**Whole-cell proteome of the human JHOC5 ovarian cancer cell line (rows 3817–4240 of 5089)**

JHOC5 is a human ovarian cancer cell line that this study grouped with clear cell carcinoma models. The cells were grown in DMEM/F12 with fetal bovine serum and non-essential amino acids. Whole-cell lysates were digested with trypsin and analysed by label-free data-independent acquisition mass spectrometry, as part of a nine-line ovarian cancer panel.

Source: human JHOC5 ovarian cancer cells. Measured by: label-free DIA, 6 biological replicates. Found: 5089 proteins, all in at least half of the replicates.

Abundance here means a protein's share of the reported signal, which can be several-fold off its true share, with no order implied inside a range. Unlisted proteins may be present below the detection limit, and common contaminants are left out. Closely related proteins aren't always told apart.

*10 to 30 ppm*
gene	protein
AAMP	Angio-associated migratory cell protein
ABCB6	ATP-binding cassette sub-family B member 6
ABHD16A	Phosphatidylserine lipase ABHD16A
ABI2	Abl interactor 2
ACAD8	Isobutyryl-CoA dehydrogenase, mitochondrial
ACBD5	Acyl-CoA-binding domain-containing protein 5
ACOT8	Acyl-coenzyme A thioesterase 8
ACP6	Lysophosphatidic acid phosphatase type 6
ACTR5	Actin-related protein 5
ADD2	Beta-adducin
AFF4	AF4/FMR2 family member 4
AGA	N(4)-(beta-N-acetylglucosaminyl)-L-asparaginase
AKAP1	A-kinase anchor protein 1, mitochondrial
AKT2	RAC-beta serine/threonine-protein kinase
ALDH1L2	Mitochondrial 10-formyltetrahydrofolate dehydrogenase
ALG9	Alpha-1,2-mannosyltransferase ALG9
ALKBH2	DNA oxidative demethylase ALKBH2
AMIGO2	Amphoterin-induced protein 2
ANAPC2	Anaphase-promoting complex subunit 2
ANKMY2	Ankyrin repeat and MYND domain-containing protein 2
ANKRD40	Ankyrin repeat domain-containing protein 40
ANKRD52	Serine/threonine-protein phosphatase 6 regulatory ankyrin repeat subunit C
ANKZF1	tRNA endonuclease ANKZF1
AP1G2	AP-1 complex subunit gamma-like 2
APOE	Apolipoprotein E
ARAF	Serine/threonine-protein kinase A-Raf
ARFIP2	Arfaptin-2
ARGLU1	Arginine and glutamate-rich protein 1
ARHGAP10	Rho GTPase-activating protein 10
ARHGEF12	Rho guanine nucleotide exchange factor 12
ARHGEF40	Rho guanine nucleotide exchange factor 40
ARID3B	AT-rich interactive domain-containing protein 3B
ARL6IP6	ADP-ribosylation factor-like protein 6-interacting protein 6
ARMC6	Armadillo repeat-containing protein 6
ARSA	Arylsulfatase A
ASB9	Ankyrin repeat and SOCS box protein 9
ATG5	Autophagy protein 5
ATP11A	Phospholipid-transporting ATPase IH
ATP2C1	Calcium-transporting ATPase type 2C member 1
ATR	Serine/threonine-protein kinase ATR
AURKA	Aurora kinase A
AVL9	Late secretory pathway protein AVL9 homolog
BABAM1	BRISC and BRCA1-A complex member 1
BAG5	BAG family molecular chaperone regulator 5
BCKDHB	2-oxoisovalerate dehydrogenase subunit beta, mitochondrial
BCKDK	Branched-chain alpha-ketoacid dehydrogenase kinase
BIRC6	Dual E2 ubiquitin-conjugating enzyme/E3 ubiquitin-protein ligase BIRC6
BRD4	Bromodomain-containing protein 4
C1GALT1C1	C1GALT1-specific chaperone 1
C9orf50	Uncharacterized protein C9orf50
CAMK2G	Calcium/calmodulin-dependent protein kinase type II subunit gamma
CAMSAP2	Calmodulin-regulated spectrin-associated protein 2
CBLB	E3 ubiquitin-protein ligase CBL-B
CBLL1	E3 ubiquitin-protein ligase Hakai
CCNH	Cyclin-H
CCNYL1	Cyclin-Y-like protein 1
CCZ1B/CCZ1	Vacuolar fusion protein CCZ1 homolog B
CD99	CD99 antigen
CDC20	Cell division cycle protein 20 homolog
CDK5RAP1	Mitochondrial tRNA methylthiotransferase CDK5RAP1
CDS2	Phosphatidate cytidylyltransferase 2
CEP55	Centrosomal protein of 55 kDa
CEP78	Centrosomal protein of 78 kDa
CERT1	Ceramide transfer protein
CETN2	Centrin-2
CGN	Cingulin
CHMP2A	Charged multivesicular body protein 2a
CHTOP	Chromatin target of PRMT1 protein
CKS1B	Cyclin-dependent kinases regulatory subunit 1
CLMN	Calmin
CLN5	Bis(monoacylglycero)phosphate synthase CLN5
COG4	Conserved oligomeric Golgi complex subunit 4
COG7	Conserved oligomeric Golgi complex subunit 7
COMMD1	COMM domain-containing protein 1
COMMD7	COMM domain-containing protein 7
COPRS	Coordinator of PRMT5 and differentiation stimulator
COQ8A	Atypical kinase COQ8A, mitochondrial
COQ8B	Atypical kinase COQ8B, mitochondrial
CP	Ceruloplasmin
CRYAB	Alpha-crystallin B chain
CTIF	CBP80/20-dependent translation initiation factor
CTU2	Cytoplasmic tRNA 2-thiolation protein 2
DAGLB	Diacylglycerol lipase-beta
DAP	Death-associated protein 1
DBT	Lipoamide acyltransferase component of branched-chain alpha-keto acid dehydrogenase complex, mitochondrial
DCAF1	DDB1- and CUL4-associated factor 1
DCAF8	DDB1- and CUL4-associated factor 8
DDX51	ATP-dependent RNA helicase DDX51
DENND4C	DENN domain-containing protein 4C
DERL2	Derlin-2
DHX34	Probable ATP-dependent RNA helicase DHX34
DHX57	Putative ATP-dependent RNA helicase DHX57
DLG3	Disks large homolog 3
DNAJB12	DnaJ homolog subfamily B member 12
DNMBP	Dynamin-binding protein
DPH2	2-(3-amino-3-carboxypropyl)histidine synthase subunit 2
DPM3	Dolichol-phosphate mannosyltransferase subunit 3
EDC3	Enhancer of mRNA-decapping protein 3
EFR3A	Protein EFR3 homolog A
EIF1AD	Probable RNA-binding protein EIF1AD
EIF4E2	Eukaryotic translation initiation factor 4E type 2
ELMO2	Engulfment and cell motility protein 2
ERBIN	Erbin
ESF1	ESF1 homolog
ETNK1	Ethanolamine kinase 1
EXD2	Exonuclease 3'-5' domain-containing protein 2
EXOC1	Exocyst complex component 1
EXOSC1	Exosome complex component CSL4
EXOSC5	Exosome complex component RRP46
FAM110B	Protein FAM110B
FAM114A2	Protein FAM114A2
FAM136A	Protein FAM136A
FBLN1	Fibulin-1
FCF1	rRNA-processing protein FCF1 homolog
FKBP5	Peptidyl-prolyl cis-trans isomerase FKBP5
FNBP1	Formin-binding protein 1
FNDC3B	Fibronectin type III domain-containing protein 3B
FNTB	Protein farnesyltransferase subunit beta
FOCAD	Focadhesin
FOXRED1	FAD-dependent oxidoreductase domain-containing protein 1
FPGS	Folylpolyglutamate synthase, mitochondrial
FUCA2	Plasma alpha-L-fucosidase
FXR2	RNA-binding protein FXR2
FXYD2	Sodium/potassium-transporting ATPase subunit gamma
GABARAPL2	Gamma-aminobutyric acid receptor-associated protein-like 2
GATD1	Glutamine amidotransferase-like class 1 domain-containing protein 1
GCNT3	Beta-1,3-galactosyl-O-glycosyl-glycoprotein beta-1,6-N-acetylglucosaminyltransferase 3
GDA	Guanine deaminase
GEMIN4	Gem-associated protein 4
GGA1	ADP-ribosylation factor-binding protein GGA1
GGA2	ADP-ribosylation factor-binding protein GGA2
GINS1	DNA replication complex GINS protein PSF1
GINS2	DNA replication complex GINS protein PSF2
GOLM1	Golgi membrane protein 1
GPAT3	Glycerol-3-phosphate acyltransferase 3
GPAT4	Glycerol-3-phosphate acyltransferase 4
GPATCH4	G patch domain-containing protein 4
GRAMD2B	GRAM domain-containing protein 2B
GSTZ1	Maleylacetoacetate isomerase
GTF2E1	General transcription factor IIE subunit 1
GTF2E2	Transcription initiation factor IIE subunit beta
GTF3C2	General transcription factor 3C polypeptide 2
GTF3C3	General transcription factor 3C polypeptide 3
GTPBP6	Putative GTP-binding protein 6
H1-0	Histone H1.0
HAUS5	HAUS augmin-like complex subunit 5
HIF1AN	Hypoxia-inducible factor 1-alpha inhibitor
HMCES	Abasic site processing protein HMCES
HSF1	Heat shock factor protein 1
HTT	Huntingtin
HUS1	Checkpoint protein HUS1
IDH3G	Isocitrate dehydrogenase [NAD] subunit gamma, mitochondrial
IFRD1	Interferon-related developmental regulator 1
IKBKB	Inhibitor of nuclear factor kappa-B kinase subunit beta
IKBKG	NF-kappa-B essential modulator
IL4I1	L-amino-acid oxidase
INTS11	Integrator complex subunit 11
INTS12	Integrator complex subunit 12
INTS6	Integrator complex subunit 6
IRF2BP2	Interferon regulatory factor 2-binding protein 2
ITM2B	Integral membrane protein 2B
KDM3B	Lysine-specific demethylase 3B
KIAA1217	Sickle tail protein homolog
KIDINS220	Kinase D-interacting substrate of 220 kDa
KIF1B	Kinesin-like protein KIF1B
KIF20A	Kinesin-like protein KIF20A
KIFC1	Kinesin-like protein KIFC1
KLC2	Kinesin light chain 2
KRAS	GTPase KRas
LEO1	RNA polymerase-associated protein LEO1
LMO7	LIM domain only protein 7
LRATD2	Protein LRATD2
LRRC8C	Volume-regulated anion channel subunit LRRC8C
LRRFIP2	Leucine-rich repeat flightless-interacting protein 2
LSM1	U6 snRNA-associated Sm-like protein LSm1
LUC7L	Putative RNA-binding protein Luc7-like 1
LZIC	Protein LZIC
MAD1L1	Mitotic spindle assembly checkpoint protein MAD1
MALSU1	Mitochondrial assembly of ribosomal large subunit protein 1
MAP2K3	Dual specificity mitogen-activated protein kinase kinase 3
MAP3K7	Mitogen-activated protein kinase kinase kinase 7
MAPKAPK3	MAP kinase-activated protein kinase 3
MBIP	MAP3K12-binding inhibitory protein 1
MDP1	Magnesium-dependent phosphatase 1
MECP2	Methyl-CpG-binding protein 2
MED15	Mediator of RNA polymerase II transcription subunit 15
MED17	Mediator of RNA polymerase II transcription subunit 17
MED20	Mediator of RNA polymerase II transcription subunit 20
MED29	Mediator of RNA polymerase II transcription subunit 29
MFAP1	Microfibrillar-associated protein 1
MFF	Mitochondrial fission factor
MIA3	Transport and Golgi organization protein 1 homolog
MINK1	Misshapen-like kinase 1
MINPP1	Multiple inositol polyphosphate phosphatase 1
MKLN1	Muskelin
MKNK1	MAP kinase-interacting serine/threonine-protein kinase 1
MOSPD2	Motile sperm domain-containing protein 2
MPC2	Mitochondrial pyruvate carrier 2
MRPL32	Large ribosomal subunit protein bL32m
MRPS18C	Small ribosomal subunit protein bS18m
MRPS31	Small ribosomal subunit protein mS31
MT2A	Metallothionein-2
MTCL1	Microtubule cross-linking factor 1
MTHFS	5-formyltetrahydrofolate cyclo-ligase
MTMR1	Phosphatidylinositol-3-phosphate phosphatase MTMR1
MTMR12	Myotubularin-related protein 12
MTPAP	Poly(A) RNA polymerase, mitochondrial
MTRR	Methionine synthase reductase
MTX3	Metaxin-3
MYO5C/MYO5B/MYO5A	Unconventional myosin-Vc
NCBP3	Nuclear cap-binding protein subunit 3
NCDN	Neurochondrin
NCOA2	Nuclear receptor coactivator 2
NCOA4	Nuclear receptor coactivator 4
NCOR2	Nuclear receptor corepressor 2
NDUFA6	NADH dehydrogenase [ubiquinone] 1 alpha subcomplex subunit 6
NDUFAF7	Protein arginine methyltransferase NDUFAF7, mitochondrial
NDUFS6	NADH dehydrogenase [ubiquinone] iron-sulfur protein 6, mitochondrial
NEDD1	Protein NEDD1
NEDD4	E3 ubiquitin-protein ligase NEDD4
NFATC2IP	NFATC2-interacting protein
NFXL1	NF-X1-type zinc finger protein NFXL1
NIPSNAP3A	Protein NipSnap homolog 3A
NKTR	NK-tumor recognition protein
NPTN	Neuroplastin
NQO1	NAD(P)H dehydrogenase [quinone] 1
NR2C2AP	Nuclear receptor 2C2-associated protein
NRP1	Neuropilin-1
NSMCE4A	Non-structural maintenance of chromosomes element 4 homolog A
NT5DC3	5'-nucleotidase domain-containing protein 3
OCC1	Overexpressed in colon carcinoma 1 protein
OMA1	Metalloendopeptidase OMA1, mitochondrial
OPTN	Optineurin
ORC5	Origin recognition complex subunit 5
OSBPL2	Oxysterol-binding protein-related protein 2
PACS1	Phosphofurin acidic cluster sorting protein 1
PAFAH2	Platelet-activating factor acetylhydrolase 2, cytoplasmic
PANK4	4'-phosphopantetheine phosphatase
PARP2	Poly [ADP-ribose] polymerase 2
PARVA	Alpha-parvin
PATL1	Protein PAT1 homolog 1
PDCD2L	Programmed cell death protein 2-like
PDE6D	Retinal rod rhodopsin-sensitive cGMP 3',5'-cyclic phosphodiesterase subunit delta
PDS5B	Sister chromatid cohesion protein PDS5 homolog B
PGGT1B	Geranylgeranyl transferase type-1 subunit beta
PHACTR4	Phosphatase and actin regulator 4
PHF14	PHD finger protein 14
PHF23	PHD finger protein 23
PHLDA3	Pleckstrin homology-like domain family A member 3
PIEZO1	Piezo-type mechanosensitive ion channel component 1
PIGS	GPI-anchor transamidase component PIGS
PLEKHA2	Pleckstrin homology domain-containing family A member 2
PLEKHG3	Pleckstrin homology domain-containing family G member 3
PNMA2	Paraneoplastic antigen Ma2
PODXL	Podocalyxin
POFUT2	GDP-fucose protein O-fucosyltransferase 2
POLR2I	DNA-directed RNA polymerase II subunit RPB9
POLR3A	DNA-directed RNA polymerase III subunit RPC1
POMGNT1	Protein O-linked-mannose beta-1,2-N-acetylglucosaminyltransferase 1
POMGNT2	Protein O-linked-mannose beta-1,4-N-acetylglucosaminyltransferase 2
PPIL2	RING-type E3 ubiquitin-protein ligase PPIL2
PPM1A	Protein phosphatase 1A
PPP1R10	Serine/threonine-protein phosphatase 1 regulatory subunit 10
PPP1R18	Phostensin
PPP1R3D	Protein phosphatase 1 regulatory subunit 3D
PPP1R8	Nuclear inhibitor of protein phosphatase 1
PPP1R9B	Neurabin-2
PPWD1	Peptidylprolyl isomerase domain and WD repeat-containing protein 1
PRIM1	DNA primase small subunit
PRKAG2	5'-AMP-activated protein kinase subunit gamma-2
PRKD3	Serine/threonine-protein kinase D3
PRNP	Major prion protein
PRP4K	Serine/threonine-protein kinase PRP4 homolog
PRPSAP2	Phosphoribosyl pyrophosphate synthase-associated protein 2
PRR11	Proline-rich protein 11
PRSS23	Serine protease 23
PRUNE1	Exopolyphosphatase PRUNE1
PTGR1	Prostaglandin reductase 1
PTGR3	Prostaglandin reductase 3
PTPRG	Receptor-type tyrosine-protein phosphatase gamma
PURB	Transcriptional regulator protein Pur-beta
QSOX2	Sulfhydryl oxidase 2
RAB11FIP1	Rab11 family-interacting protein 1
RAB19	Ras-related protein Rab-19
RAB3A	Ras-related protein Rab-3A
RAB8A	Ras-related protein Rab-8A
RABGAP1	Rab GTPase-activating protein 1
RABGEF1	Rab5 GDP/GTP exchange factor
RALGAPB	Ral GTPase-activating protein subunit beta
RANBP10	Ran-binding protein 10
RAP2B	Ras-related protein Rap-2b
RAPH1	Ras-associated and pleckstrin homology domains-containing protein 1
RARS2	Probable arginine--tRNA ligase, mitochondrial
RBBP6	E3 ubiquitin-protein ligase RBBP6
RBM33	RNA-binding protein 33
RBM42	RNA-binding protein 42
RBMX2	RNA-binding motif protein, X-linked 2
RBPJ	Recombining binding protein suppressor of hairless
REPS1	RalBP1-associated Eps domain-containing protein 1
RETREG3	Reticulophagy regulator 3
RFX5	DNA-binding protein RFX5
RNASEH2A	Ribonuclease H2 subunit A
RNF126	E3 ubiquitin-protein ligase RNF126
RNF14	E3 ubiquitin-protein ligase RNF14
RNF149	E3 ubiquitin-protein ligase RNF149
RNF20	E3 ubiquitin-protein ligase BRE1A
RNF40	E3 ubiquitin-protein ligase BRE1B
RNGTT	mRNA-capping enzyme
RPRD2	Regulation of nuclear pre-mRNA domain-containing protein 2
RPS19BP1	Active regulator of SIRT1
RPS6KB1	Ribosomal protein S6 kinase beta-1
RSF1	Remodeling and spacing factor 1
RTF2	Replication termination factor 2
RTL8C	Retrotransposon Gag-like protein 8C
SAMD4A	Protein Smaug homolog 1
SARG	Specifically androgen-regulated gene protein
SCAF11	Protein SCAF11
SCAF4	SR-related and CTD-associated factor 4
SCAMP1	Secretory carrier-associated membrane protein 1
SCAMP2	Secretory carrier-associated membrane protein 2
SCFD2	Sec1 family domain-containing protein 2
SCO2	Protein SCO2 homolog, mitochondrial
SDAD1	Protein SDA1 homolog
SDC1	Syndecan-1
SDE2	Splicing regulator SDE2
SEC11C	Signal peptidase complex catalytic subunit SEC11C
SEC24B	Protein transport protein Sec24B
SEL1L	Protein sel-1 homolog 1
SEPTIN6	Septin-6
SESN2	Sestrin-2
SH2D5	SH2 domain-containing protein 5
SH3BP4	SH3 domain-binding protein 4
SIPA1L3	Signal-induced proliferation-associated 1-like protein 3
SIRT2	NAD-dependent protein deacetylase sirtuin-2
SIRT5	NAD-dependent protein deacylase sirtuin-5, mitochondrial
SKA3	Spindle and kinetochore-associated protein 3
SLC12A2	Solute carrier family 12 member 2
SLC25A17	Peroxisomal membrane protein PMP34
SLC27A2	Long-chain fatty acid transport protein 2
SLC33A1	Acetyl-coenzyme A transporter 1
SLC7A1	High affinity cationic amino acid transporter 1
SMAD4	Mothers against decapentaplegic homolog 4
SMAP	Small acidic protein
SMARCAD1	SWI/SNF-related matrix-associated actin-dependent regulator of chromatin subfamily A containing DEAD/H box 1
SMG1	Serine/threonine-protein kinase SMG1
SMG6	Telomerase-binding protein EST1A
SNX7	Sorting nexin-7
SORT1	Sortilin
SPC25	Kinetochore protein Spc25
SPECC1L	Cytospin-A
SRR	Serine racemase
SRSF4	Serine/arginine-rich splicing factor 4
STAG2	Cohesin subunit SA-2
STK10	Serine/threonine-protein kinase 10
STRN	Striatin
SUDS3	Sin3 histone deacetylase corepressor complex component SDS3
TACSTD2	Tumor-associated calcium signal transducer 2
TAPBPL	Tapasin-related protein
TARBP2	RISC-loading complex subunit TARBP2
TBC1D10A	TBC1 domain family member 10A
TBC1D17	TBC1 domain family member 17
TBK1	Serine/threonine-protein kinase TBK1
TDRKH	Tudor and KH domain-containing protein
TFCP2	Alpha-globin transcription factor CP2
TFIP11	Tuftelin-interacting protein 11
TGS1	Trimethylguanosine synthase
THBS3	Thrombospondin-3
THOC5	THO complex subunit 5
TIMM17B	Mitochondrial import inner membrane translocase subunit Tim17-B
TM7SF3	Transmembrane 7 superfamily member 3
TMEM14C	Transmembrane protein 14C
TMEM223	Transmembrane protein 223
TMEM41A	Transmembrane protein 41A
TMTC3	Protein O-mannosyl-transferase TMTC3
TNIP1	TNFAIP3-interacting protein 1
TOLLIP	Toll-interacting protein
TOX4	TOX high mobility group box family member 4
TRAF2	TNF receptor-associated factor 2
TRAPPC2L	Trafficking protein particle complex subunit 2-like protein
TRIM16	Tripartite motif-containing protein 16
TRIM21	E3 ubiquitin-protein ligase TRIM21
TRIM32	E3 ubiquitin-protein ligase TRIM32
TRRAP	Transformation/transcription domain-associated protein
TSC22D4	TSC22 domain family protein 4
TSEN15	tRNA-splicing endonuclease subunit Sen15
TSPYL1	Testis-specific Y-encoded-like protein 1
TTC27	Tetratricopeptide repeat protein 27
TTC5	Tetratricopeptide repeat protein 5
TYW5	tRNA wybutosine-synthesizing protein 5
UBAC2	Ubiquitin-associated domain-containing protein 2
UBE2J1	Ubiquitin-conjugating enzyme E2 J1
UBR7	Putative E3 ubiquitin-protein ligase UBR7
UQCRH	Cytochrome b-c1 complex subunit 6, mitochondrial
URGCP	Up-regulator of cell proliferation
USP13	Ubiquitin carboxyl-terminal hydrolase 13
USP25	Ubiquitin carboxyl-terminal hydrolase 25
USP3	Ubiquitin carboxyl-terminal hydrolase 3
USP36	Ubiquitin carboxyl-terminal hydrolase 36
VAMP3	Vesicle-associated membrane protein 3
VCPIP1	Deubiquitinating protein VCPIP1
VPS53	Vacuolar protein sorting-associated protein 53 homolog
WARS2	Tryptophan--tRNA ligase, mitochondrial
WASHC4	WASH complex subunit 4
WDR13	WD repeat-containing protein 13
WDR26	WD repeat-containing protein 26
WDR45	WD repeat domain phosphoinositide-interacting protein 4
WDR46	WD repeat-containing protein 46
WNK1	Serine/threonine-protein kinase WNK1
WRAP53	Telomerase Cajal body protein 1
WWC1	Protein KIBRA
WWTR1	WW domain-containing transcription regulator protein 1
XPC	DNA repair protein complementing XP-C cells
XPO6	Exportin-6
YPEL5	Protein yippee-like 5
YTHDC1	YTH domain-containing protein 1
ZC3H8	Zinc finger CCCH domain-containing protein 8
ZFC3H1	Zinc finger C3H1 domain-containing protein
ZGPAT	Zinc finger CCCH-type with G patch domain-containing protein
ZMAT2	Zinc finger matrin-type protein 2
ZMYM3	Zinc finger MYM-type protein 3
ZNF428	Zinc finger protein 428
ZNF512	Zinc finger protein 512
ZNRF2	E3 ubiquitin-protein ligase ZNRF2
ZWILCH	Protein zwilch homolog